NP_001230525.1 (KH domain-containing, RNA-binding, signal transduction-associated protein 1), Sus scrofa

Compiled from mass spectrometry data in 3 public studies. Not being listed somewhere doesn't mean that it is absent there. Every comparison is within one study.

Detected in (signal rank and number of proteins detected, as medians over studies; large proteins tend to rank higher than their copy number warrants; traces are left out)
muscle satellite cells | #520 of 2700 (1 study)
skeletal muscle | #800 of 1800 (2 studies, 610 to 990)
heart | #980 of 1700 (1 study)